Synechococcus elongatus PCC 7942: SeOmp85 C-terminal deletion mutant versus vector-only control

SeOmp85 is the cyanobacterial Omp85/BamA-family protein responsible for inserting beta-barrel proteins into the outer membrane. This strain lacks the C-terminal residues G710-F721 of SeOmp85, a region at the end of its barrel domain, and whole cells grown in BG11 were compared with a strain carrying only the empty integration vector at neutral site 1.

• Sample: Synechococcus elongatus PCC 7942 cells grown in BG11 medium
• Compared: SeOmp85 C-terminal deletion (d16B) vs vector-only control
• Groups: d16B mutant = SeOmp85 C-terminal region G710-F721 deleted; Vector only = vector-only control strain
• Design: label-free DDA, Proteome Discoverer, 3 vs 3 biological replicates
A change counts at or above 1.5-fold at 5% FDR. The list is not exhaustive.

Of 1148 proteins tested, 5 were higher and 2 lower in “d16B mutant” than in “Vector only”.

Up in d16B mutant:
• Uncharacterized protein (Synpcc7942_0229) | 22x, 3/3 agree
• PDZ/DHR/GLGF (Synpcc7942_0585) | 8.9x, 3/3 agree
• Secretion protein HlyD (Synpcc7942_0553) | 2.7x, 3/3 agree
• TPR repeat (Synpcc7942_0561) | 2.4x, 3/3 agree
• Chaperonin GroEL (groEL) | 1.8x, 3/3 agree

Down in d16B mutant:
• Probable porin major outer membrane protein (Synpcc7942_1607) | 9.8x, 3/3 agree
• Uncharacterized protein SEF0033 (SEF0033) | 3.2x, 3/3 agree

The probable porin Synpcc7942_1607 drops strongly, while an uncharacterized protein (Synpcc7942_0229), a PDZ-domain protein, an HlyD-family secretion protein and the chaperonin GroEL rise, suggesting outer-membrane stress. Strains with the RGY motif mutated show largely the same pattern.